**Oryza sativa Os01g0276200 protein (Os01g0276200)**

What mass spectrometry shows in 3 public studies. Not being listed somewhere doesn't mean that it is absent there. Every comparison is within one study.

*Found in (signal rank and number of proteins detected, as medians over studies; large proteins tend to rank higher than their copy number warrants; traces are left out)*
- seed	#1700 of 6000 (1 study)
- cultured cells	#1100 of 1900 (1 study)
- shoot	#1800 of 4300 (1 study)
- shoot (Oryza sativa with Rhizoctonia solani)	#2000 of 4300 (1 study)

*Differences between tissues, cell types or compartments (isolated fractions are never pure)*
- seed vs leaf — Oryza sativa — 1.7x higher (n=3)